Macaca fascicularis CALCOCO1 (Calcium binding and coiled-coil domain 1) [A0A7N9DB83]

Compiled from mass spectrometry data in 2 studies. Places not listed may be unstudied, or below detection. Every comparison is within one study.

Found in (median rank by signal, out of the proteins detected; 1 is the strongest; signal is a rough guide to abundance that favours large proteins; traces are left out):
cerebral cortex: #2300 of 5300 (1 study)
spinal cord: #3200 of 5200 (1 study)

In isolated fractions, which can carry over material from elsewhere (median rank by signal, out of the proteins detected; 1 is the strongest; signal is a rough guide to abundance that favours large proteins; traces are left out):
cerebral cortex, synaptosomes: #1800 of 7900 (1 study)